Title: Lipids of gastrocnemius muscle from sedentary adult female F344 rats (negative-mode lipidomics)

Gastrocnemius, a calf muscle with mixed fibre types, was taken from six-month-old female Fischer 344 rats. These rats served as sedentary controls in an eight-week treadmill endurance training study and were placed on a stationary treadmill on the same schedule as the trained animals. Powdered tissue was extracted with isopropanol and analysed by reversed-phase liquid chromatography–mass spectrometry in negative ion mode.

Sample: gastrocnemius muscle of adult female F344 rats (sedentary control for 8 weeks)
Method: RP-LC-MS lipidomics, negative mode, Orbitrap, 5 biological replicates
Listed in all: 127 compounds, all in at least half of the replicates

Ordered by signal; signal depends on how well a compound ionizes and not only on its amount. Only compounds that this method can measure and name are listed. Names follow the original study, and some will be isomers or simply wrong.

PC 16:0_20:4; PC 16:0_18:2; PC 38:6; PE 18:0_22:6; PE O-38:7; PC 16:0_18:1; PE O-18:1/22:6 or PE O-22:7/18:0; PE 18:0_20:4; PI 18:0_20:4.
PC 18:0_20:4; PC 18:0_18:2; PC 16:0_22:5 or PC 18:1_20:4; PE 16:0_22:6; PS 18:0_22:6; SM 36:1;O2; PE 18:0_18:2; PC 18:1_18:2; PE O-18:2/20:4 or PE O-16:1/22:5.
PE O-18:1/22:5; PE O-40:8; PC 18:0_22:6; PC 16:0_16:0; PE 18:0_22:5; PE 18:2_22:6; Cer 36:1;O2; PE O-18:1/20:4; CL 72:8.
PC 16:0_20:1 or PC 18:0_18:1; PC 18:2_20:4; PE O-16:1/20:4; PE 16:0_20:4; LPC 18:0; PC 18:2/18:2; ST 34:1;O2; SM 42:2;O2; PE O-18:3/18:1.
PE O-16:2/18:0 or PE O-18:2/16:0; SM 42:1;O2; PE O-18:2/18:1; PE 16:0_22:5 or PE 18:1_20:4; LPC 16:0; PC 18:1_22:6; PC 16:0_20:5; PC 20:4_20:4; PE 16:0_18:2.
PC 14:0_18:1 or PC 16:0_16:1; PC 20:1_20:4; PC 16:0_22:5; PE O-39:7; PE O-16:1/22:4; PI 18:0_22:6; PC 16:0_22:4; PI 18:0_20:3; PE O-18:1/22:4.
SM 40:1;O2; PS 18:0_22:5; Cer 42:1;O2; PS 18:0_18:1; PI 18:0_22:5; PS 18:0_20:4; PC 16:0_18:0; PE O-18:2/22:5; PE O-18:1/18:2.
CL 74:11; PE 18:0_20:5; PE 18:0_22:4; PI 18:0_18:2; PC O-16:1/20:4; PE O-38:6; PC 17:0_20:4; PE O-18:1/16:0; PE 18:2/18:2.
PC 18:0_20:3; ST 41:1;O2; PE O-16:1_18:2; PC 17:0_18:2; PE 18:2_20:4; PE 18:0_18:1; Cer 42:2;O2; PE 18:1_18:2; PE 16:0_18:1.
PS 18:0_22:4; PS 18:0_18:2; PC 14:0_16:0; Cer 36:2;O2; PS 16:0_22:6; PC O-16:1_16:0; SM 38:1;O2; HexCer 18:1;O2/22:0;O; PC 16:1_18:2.
PC 16:1_20:4; PE O-18:2/18:2; PE 18:0_20:3; Cer 34:1;O2; PI 18:0_22:4; PE 17:0_22:6; PC 16:0_18:3; HexCer 42:1;O2; PC O-18:1/16:0.
SM 42:3;O2; Cer 41:1;O2; CL 72:7; PG 16:0_18:2; PE 18:1_18:1; PC 15:0_20:4; PC 18:2_22:5; CL 74:10; PC 18:0_22:4.
PE 18:2_22:5; LPE O-15:0; CL 76:12; PI 18:1_20:4; HexCer 42:2;O2; PC 14:0_20:4; Hex2Cer 40:3;O2; PE 17:0_20:4; CL 70:7.
ST 42:1;O3; CL 72:6; CL 74:9; PS O-20:3/22:4; HexCer 41:1;O3; SHexCer 42:1;O2; PE O-40:7; PE O-16:1/16:0; HexCer 40:1;O2.
Cer 38:1;O2.

Phosphatidylcholines and phosphatidylethanolamines carrying arachidonic (20:4) or docosahexaenoic (22:6) acid lead the list, and ether-linked PE species, likely plasmalogens, rank high, as is typical of skeletal muscle membranes. Cardiolipin CL 72:8, consistent with the tetralinoleoyl species of the mitochondrial inner membrane, is also prominent. Each lipid class ionizes differently, so intensities are best compared within a class rather than between classes.